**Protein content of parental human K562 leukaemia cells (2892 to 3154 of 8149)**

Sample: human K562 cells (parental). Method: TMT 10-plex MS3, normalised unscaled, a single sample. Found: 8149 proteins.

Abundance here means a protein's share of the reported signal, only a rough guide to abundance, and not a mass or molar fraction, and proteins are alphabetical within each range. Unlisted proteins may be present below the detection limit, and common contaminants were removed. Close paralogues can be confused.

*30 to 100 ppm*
ACOT13 (Acyl-coenzyme A thioesterase 13) [Q9NPJ3]; ACP1 (Low molecular weight phosphotyrosine protein phosphatase) [P24666]; ADA (Adenosine deaminase) [P00813]; ADAM9 (Disintegrin and metalloproteinase domain-containing protein 9) [Q13443]; ADI1 (Acireductone dioxygenase) [Q9BV57]; AGPAT5 (1-acyl-sn-glycerol-3-phosphate acyltransferase epsilon) [Q9NUQ2]; AK6 (Adenylate kinase isoenzyme 6) [Q9Y3D8]; AKAP17A (A-kinase anchor protein 17A) [Q02040]; AKR1B1 (Aldo-keto reductase family 1 member B1) [P15121]; ALDH16A1 (Aldehyde dehydrogenase family 16 member A1) [Q8IZ83]; ALG5 (Dolichyl-phosphate beta-glucosyltransferase) [Q9Y673]; ANKRD13A (Ankyrin repeat domain-containing protein 13A) [Q8IZ07]; AP2S1 (AP-2 complex subunit sigma) [P53680]; ARF6 (ADP-ribosylation factor 6) [P62330]; ASAP1 (Arf-GAP with SH3 domain, ANK repeat and PH domain-containing protein 1) [Q9ULH1]; ATAD3B (ATPase family AAA domain-containing protein 3B) [Q5T9A4]; ATAD5 (ATPase family AAA domain-containing protein 5) [Q96QE3]; ATF7IP (Activating transcription factor 7-interacting protein 1) [Q6VMQ6].
ATM (Serine-protein kinase ATM) [Q13315]; ATP11C (Phospholipid-transporting ATPase IG) [Q8NB49]; ATP6V1F (V-type proton ATPase subunit F) [Q16864]; AURKB (Aurora kinase B) [Q96GD4]; BABAM1 (BRISC and BRCA1-A complex member 1) [Q9NWV8]; BNIP1 (Vesicle transport protein SEC20) [Q12981]; BRD3 (Bromodomain-containing protein 3) [Q15059]; C2CD5 (C2 domain-containing protein 5) [Q86YS7]; CACTIN (Splicing factor Cactin) [Q8WUQ7]; CASP3 (Caspase-3) [P42574]; CBFA2T3 (Protein CBFA2T3) [O75081]; CCDC71L (Coiled-coil domain-containing protein 71L) [Q8N9Z2]; CCNT1 (Cyclin-T1) [O60563]; CD2BP2 (CD2 antigen cytoplasmic tail-binding protein 2) [O95400]; CEP350 (Centrosome-associated protein 350) [Q5VT06]; CHCHD4 (Mitochondrial intermembrane space import and assembly protein 40) [Q8N4Q1]; CHMP1A (Charged multivesicular body protein 1a) [Q9HD42]; CHMP2B (Charged multivesicular body protein 2b) [Q9UQN3].
CIZ1 (Cip1-interacting zinc finger protein) [Q9ULV3]; COASY (Bifunctional coenzyme A synthase) [Q13057]; CPSF4 (Cleavage and polyadenylation specificity factor subunit 4) [O95639]; CSRP1 (Cysteine and glycine-rich protein 1) [P21291]; DAXX (Death domain-associated protein 6) [Q9UER7]; DCTN3 (Dynactin subunit 3) [O75935]; DDX56 (Probable ATP-dependent RNA helicase DDX56) [Q9NY93]; DENND4A (C-myc promoter-binding protein) [Q7Z401]; DHX33 (ATP-dependent RNA helicase DHX33) [Q9H6R0]; DHX34 (Probable ATP-dependent RNA helicase DHX34) [Q14147]; DMAP1 (DNA methyltransferase 1-associated protein 1) [Q9NPF5]; DPH5 (Diphthine methyl ester synthase) [Q9H2P9]; DPP7 (Dipeptidyl peptidase 2) [Q9UHL4]; DPY19L1 (Protein C-mannosyl-transferase DPY19L1) [Q2PZI1]; DSN1 (Kinetochore-associated protein DSN1 homolog) [Q9H410]; EARS2 (Nondiscriminating glutamyl-tRNA synthetase EARS2, mitochondrial) [Q5JPH6]; EHD2 (EH domain-containing protein 2) [Q9NZN4]; EIF2AK4 (eIF-2-alpha kinase GCN2) [Q9P2K8].
EMC2 (ER membrane protein complex subunit 2) [Q15006]; EMC8 (ER membrane protein complex subunit 8) [O43402]; EPHB4 (Ephrin type-B receptor 4) [P54760]; ERVK3-1 (endogenous retrovirus group K3 member 1) [GENCDS_ENST00000413518.5]; EXOSC1 (Exosome complex component CSL4) [Q9Y3B2]; EXOSC2 (Exosome complex component RRP4) [Q13868]; FADS1 (Acyl-CoA (8-3)-desaturase) [O60427]; FAM208B (family with sequence similarity 208 member B) [GENCDS_ENST00000645567.1]; FAM20B (Glycosaminoglycan xylosylkinase) [O75063]; FAM83A (Protein FAM83A) [Q86UY5]; FAM91A1 (Protein FAM91A1) [Q658Y4]; FCHO1 (F-BAR domain only protein 1) [O14526]; FGFR1OP (FGFR1 oncogene partner) [GENCDS_ENST00000366847.8]; FKBP2 (Peptidyl-prolyl cis-trans isomerase FKBP2) [P26885]; FMR1 (Fragile X messenger ribonucleoprotein 1) [Q06787]; FOXRED1 (FAD-dependent oxidoreductase domain-containing protein 1) [Q96CU9]; FTO (Alpha-ketoglutarate-dependent dioxygenase FTO) [Q9C0B1]; GCC1 (GRIP and coiled-coil domain-containing protein 1) [Q96CN9].
GCLC (Glutamate--cysteine ligase catalytic subunit) [P48506]; GCLM (Glutamate--cysteine ligase regulatory subunit) [P48507]; GINS3 (DNA replication complex GINS protein PSF3) [Q9BRX5]; GIPC1 (PDZ domain-containing protein GIPC1) [O14908]; GIT2 (ARF GTPase-activating protein GIT2) [Q14161]; GNA11 (Guanine nucleotide-binding protein subunit alpha-11) [P29992]; GNA13 (Guanine nucleotide-binding protein subunit alpha-13) [Q14344]; GNB1L (Guanine nucleotide-binding protein subunit beta-like protein 1) [Q9BYB4]; GNL3L (Guanine nucleotide-binding protein-like 3-like protein) [Q9NVN8]; GOLGA5 (Golgin subfamily A member 5) [Q8TBA6]; GOPC (Golgi-associated PDZ and coiled-coil motif-containing protein) [Q9HD26]; GSK3A (Glycogen synthase kinase-3 alpha) [P49840]; GTF2H2 (General transcription factor IIH subunit 2) [Q13888]; HAUS1 (HAUS augmin-like complex subunit 1) [Q96CS2]; HAUS3 (HAUS augmin-like complex subunit 3) [Q68CZ6]; HMCES (Abasic site processing protein HMCES) [Q96FZ2]; INPP5D (Phosphatidylinositol 3,4,5-trisphosphate 5-phosphatase 1) [Q92835]; INTS2 (Integrator complex subunit 2) [Q9H0H0].
INTS7 (Integrator complex subunit 7) [Q9NVH2]; INTS8 (Integrator complex subunit 8) [Q75QN2]; IQSEC1 (IQ motif and SEC7 domain-containing protein 1) [Q6DN90]; IRF2BP2 (Interferon regulatory factor 2-binding protein 2) [Q7Z5L9]; ITPKA (Inositol-trisphosphate 3-kinase A) [P23677]; IVNS1ABP (Influenza virus NS1A-binding protein) [Q9Y6Y0]; JAK1 (Tyrosine-protein kinase JAK1) [P23458]; KIF20A (Kinesin-like protein KIF20A) [O95235]; KLC4 (Kinesin light chain 4) [Q9NSK0]; KMT2B (Histone-lysine N-methyltransferase 2B) [Q9UMN6]; KPNA1 (Importin subunit alpha-5) [P52294]; L2HGDH (L-2-hydroxyglutarate dehydrogenase, mitochondrial) [Q9H9P8]; LAMTOR5 (Ragulator complex protein LAMTOR5) [O43504]; LCMT1 (Leucine carboxyl methyltransferase 1) [Q9UIC8]; LCOR (Ligand-dependent corepressor) [Q96JN0]; LDAH (Lipid droplet-associated hydrolase) [Q9H6V9]; LEMD2 (LEM domain-containing protein 2) [Q8NC56]; LNPK (Endoplasmic reticulum junction formation protein lunapark) [Q9C0E8].
LPCAT1 (Lysophosphatidylcholine acyltransferase 1) [Q8NF37]; MAEA (E3 ubiquitin-protein transferase MAEA) [Q7L5Y9]; MAGEC1 (Melanoma-associated antigen C1) [O60732]; MAGI1 (Membrane-associated guanylate kinase, WW and PDZ domain-containing protein 1) [Q96QZ7]; MAN1B1 (Endoplasmic reticulum mannosyl-oligosaccharide 1,2-alpha-mannosidase) [Q9UKM7]; MCFD2 (Multiple coagulation factor deficiency protein 2) [Q8NI22]; METTL14 (N(6)-adenosine-methyltransferase non-catalytic subunit METTL14) [Q9HCE5]; METTL2B (tRNA N(3)-cytidine methyltransferase METTL2B) [Q6P1Q9]; MICU1 (Calcium uptake protein 1, mitochondrial) [Q9BPX6]; MOB1B (MOB kinase activator 1B) [Q7L9L4]; MPRIP (Myosin phosphatase Rho-interacting protein) [Q6WCQ1]; MRPL24 (Large ribosomal subunit protein uL24m) [Q96A35]; MRPL38 (Large ribosomal subunit protein mL38) [Q96DV4]; MRPL41 (Large ribosomal subunit protein mL41) [Q8IXM3]; MRPS12 (Small ribosomal subunit protein uS12m) [O15235]; MRPS18A (Large ribosomal subunit protein mL66) [Q9NVS2]; MRPS30 (Large ribosomal subunit protein mL65) [Q9NP92]; MRPS34 (Small ribosomal subunit protein mS34) [P82930].
MSI2 (RNA-binding protein Musashi homolog 2) [Q96DH6]; MTX1 (Metaxin-1) [Q13505]; MTX2 (Metaxin-2) [O75431]; N4BP1 (NEDD4-binding protein 1) [O75113]; N4BP2 (NEDD4-binding protein 2) [Q86UW6]; NAA35 (N-alpha-acetyltransferase 35, NatC auxiliary subunit) [Q5VZE5]; NCAPH2 (Condensin-2 complex subunit H2) [Q6IBW4]; NCBP3 (Nuclear cap-binding protein subunit 3) [Q53F19]; NCOA5 (Nuclear receptor coactivator 5) [Q9HCD5]; NCOA7 (Nuclear receptor coactivator 7) [Q8NI08]; NDRG3 (Protein NDRG3) [Q9UGV2]; NDUFB6 (NADH dehydrogenase [ubiquinone] 1 beta subcomplex subunit 6) [O95139]; NDUFS6 (NADH dehydrogenase [ubiquinone] iron-sulfur protein 6, mitochondrial) [O75380]; NFX1 (Transcriptional repressor NF-X1) [Q12986]; NGDN (Neuroguidin) [Q8NEJ9]; NIPSNAP1 (Protein NipSnap homolog 1) [Q9BPW8]; NKTR (NK-tumor recognition protein) [P30414]; NME7 (Nucleoside diphosphate kinase homolog 7) [Q9Y5B8].
NOM1 (Nucleolar MIF4G domain-containing protein 1) [Q5C9Z4]; NR2C2 (Nuclear receptor subfamily 2 group C member 2) [P49116]; NRBP1 (Nuclear receptor-binding protein) [Q9UHY1]; NSA2 (Ribosome biogenesis protein NSA2 homolog) [O95478]; NSMAF (Protein FAN) [Q92636]; NSUN6 (tRNA (cytosine(72)-C(5))-methyltransferase NSUN6) [Q8TEA1]; NUP58 (Nucleoporin p58/p45) [Q9BVL2]; OCIAD1 (OCIA domain-containing protein 1) [Q9NX40]; OGFR (Opioid growth factor receptor) [Q9NZT2]; OTUD4 (OTU domain-containing protein 4) [Q01804]; OXA1L (Mitochondrial inner membrane protein OXA1L) [Q15070]; OXNAD1 (Oxidoreductase NAD-binding domain-containing protein 1) [Q96HP4]; OXR1 (Oxidation resistance protein 1) [Q8N573]; PAN2 (PAN2-PAN3 deadenylation complex catalytic subunit PAN2) [Q504Q3]; PEX14 (Peroxisomal membrane protein PEX14) [O75381]; PGLS (6-phosphogluconolactonase) [O95336]; PHF14 (PHD finger protein 14) [O94880]; PIEZO1 (Piezo-type mechanosensitive ion channel component 1) [Q92508].
PIGK (GPI-anchor transamidase) [Q92643]; PIGS (GPI-anchor transamidase component PIGS) [Q96S52]; PIK3CA (Phosphatidylinositol 4,5-bisphosphate 3-kinase catalytic subunit alpha isoform) [P42336]; PLEKHA5 (Pleckstrin homology domain-containing family A member 5) [Q9HAU0]; PNKP (Bifunctional polynucleotide phosphatase/kinase) [Q96T60]; PNO1 (RNA-binding protein PNO1) [Q9NRX1]; POFUT1 (GDP-fucose protein O-fucosyltransferase 1) [Q9H488]; POLR2D (DNA-directed RNA polymerase II subunit RPB4) [O15514]; PPP1R2 (Protein phosphatase inhibitor 2) [P41236]; PPP1R21 (Protein phosphatase 1 regulatory subunit 21) [Q6ZMI0]; PPP4C (Serine/threonine-protein phosphatase 4 catalytic subunit) [P60510]; PRKCQ (Protein kinase C theta type) [Q04759]; PRKRA (Interferon-inducible double-stranded RNA-dependent protein kinase activator A) [O75569]; PRUNE1 (Exopolyphosphatase PRUNE1) [Q86TP1]; PURA (Transcriptional activator protein Pur-alpha) [Q00577]; PUS7L (Pseudouridylate synthase PUS7L) [Q9H0K6]; RAB18 (Ras-related protein Rab-18) [Q9NP72]; RAB24 (Ras-related protein Rab-24) [Q969Q5].
RABEP2 (Rab GTPase-binding effector protein 2) [Q9H5N1]; RABGEF1 (Rab5 GDP/GTP exchange factor) [Q9UJ41]; RAF1 (RAF proto-oncogene serine/threonine-protein kinase) [P04049]; RAP2B (Ras-related protein Rap-2b) [P61225]; RBM5 (RNA-binding protein 5) [P52756]; RBM7 (RNA-binding protein 7) [Q9Y580]; RDH14 (Retinol dehydrogenase 14) [Q9HBH5]; RILPL1 (RILP-like protein 1) [Q5EBL4]; RNF2 (E3 ubiquitin-protein ligase RING2) [Q99496]; RNGTT (mRNA-capping enzyme) [O60942]; RPL7L1 (Ribosomal protein uL30-like) [Q6DKI1]; RPRD1A (Regulation of nuclear pre-mRNA domain-containing protein 1A) [Q96P16]; SATB2 (DNA-binding protein SATB2) [Q9UPW6]; SCAMP1 (Secretory carrier-associated membrane protein 1) [O15126]; SCARB2 (Lysosome membrane protein 2) [Q14108]; SCFD2 (Sec1 family domain-containing protein 2) [Q8WU76]; SDE2 (Splicing regulator SDE2) [Q6IQ49]; SEC24A (Protein transport protein Sec24A) [O95486].
SELENOH (Selenoprotein H) [Q8IZQ5]; SEPHS1 (Selenide, water dikinase 1) [P49903]; SETD1A (Histone-lysine N-methyltransferase SETD1A) [O15047]; SFSWAP (Splicing factor, suppressor of white-apricot homolog) [Q12872]; SKA1 (SKA complex subunit 1) [Q96BD8]; SLC12A2 (Solute carrier family 12 member 2) [P55011]; SLC35A4 (solute carrier family 35 member A4) [GENCDS_ENST00000623481.2]; SMG6 (Telomerase-binding protein EST1A) [Q86US8]; SNX12 (Sorting nexin-12) [Q9UMY4]; SNX3 (Sorting nexin-3) [O60493]; SOGA1 (suppressor of glucose, autophagy associated 1) [GENCDS_ENST00000237536.8]; SP1 (Transcription factor Sp1) [P08047]; SPR (Sepiapterin reductase) [P35270]; SPTLC1 (Serine palmitoyltransferase 1) [O15269]; SRSF5 (Serine/arginine-rich splicing factor 5) [Q13243]; SSFA2 (sperm specific antigen 2) [GENCDS_ENST00000431877.6]; SSX2B (SSX family member 2B) [GENCDS_ENST00000596480.5]; STON2 (Stonin-2) [Q8WXE9].
STRN3 (Striatin-3) [Q13033]; STX3 (Syntaxin-3) [Q13277]; SUMO1 (Small ubiquitin-related modifier 1) [P63165]; TAF6 (Transcription initiation factor TFIID subunit 6) [P49848]; TAOK2 (Serine/threonine-protein kinase TAO2) [Q9UL54]; TATDN1 (Deoxyribonuclease TATDN1) [Q6P1N9]; TBC1D10B (TBC1 domain family member 10B) [Q4KMP7]; TBC1D24 (TBC1 domain family member 24) [Q9ULP9]; TCF20 (Transcription factor 20) [Q9UGU0]; TECR (Very-long-chain enoyl-CoA reductase) [Q9NZ01]; TFB1M (Dimethyladenosine transferase 1, mitochondrial) [Q8WVM0]; TGOLN2 (Trans-Golgi network integral membrane protein 2) [O43493]; THEM4 (Acyl-coenzyme A thioesterase THEM4) [Q5T1C6]; THNSL1 (Threonine synthase-like 1) [Q8IYQ7]; THOC6 (THO complex subunit 6) [Q86W42]; TIMM10 (Mitochondrial import inner membrane translocase subunit Tim10) [P62072]; TLE3 (Transducin-like enhancer protein 3) [Q04726]; TLK1 (Serine/threonine-protein kinase tousled-like 1) [Q9UKI8].
TMEM165 (Putative divalent cation/proton antiporter TMEM165) [Q9HC07]; TMOD1 (Tropomodulin-1) [P28289]; TOMM22 (Mitochondrial import receptor subunit TOM22 homolog) [Q9NS69]; TONSL (Tonsoku-like protein) [Q96HA7]; TOR1AIP2 (torsin 1A interacting protein 2) [GENCDS_ENST00000367612.7]; TP53BP2 (Apoptosis-stimulating of p53 protein 2) [Q13625]; TPM1 (Tropomyosin alpha-1 chain) [P09493]; TRIR (Telomerase RNA component interacting RNase) [Q9BQ61]; TRIT1 (tRNA dimethylallyltransferase) [Q9H3H1]; TRMT112 (Multifunctional methyltransferase subunit TRM112-like protein) [Q9UI30]; TTC19 (Tetratricopeptide repeat protein 19, mitochondrial) [Q6DKK2]; TXNDC9 (Thioredoxin domain-containing protein 9) [O14530]; UBE2Q1 (Ubiquitin-conjugating enzyme E2 Q1) [Q7Z7E8]; UBE2V2 (Ubiquitin-conjugating enzyme E2 variant 2) [Q15819]; UQCRH (Cytochrome b-c1 complex subunit 6, mitochondrial) [P07919]; UQCRQ (Cytochrome b-c1 complex subunit 8) [O14949]; USP28 (Ubiquitin carboxyl-terminal hydrolase 28) [Q96RU2]; USP32 (Ubiquitin carboxyl-terminal hydrolase 32) [Q8NFA0].
UTP3 (Something about silencing protein 10) [Q9NQZ2]; VAMP8 (Vesicle-associated membrane protein 8) [Q9BV40]; VPS4B (Vacuolar protein sorting-associated protein 4B) [O75351]; VPS52 (Vacuolar protein sorting-associated protein 52 homolog) [Q8N1B4]; WDR74 (WD repeat-containing protein 74) [Q6RFH5]; WIZ (Protein Wiz) [O95785]; YBX3 (Y-box-binding protein 3) [P16989]; ZCCHC3 (Zinc finger CCHC domain-containing protein 3) [Q9NUD5]; ZMAT2 (Zinc finger matrin-type protein 2) [Q96NC0]; ZNF217 (Zinc finger protein 217) [O75362]; ZNHIT6 (Box C/D snoRNA protein 1) [Q9NWK9].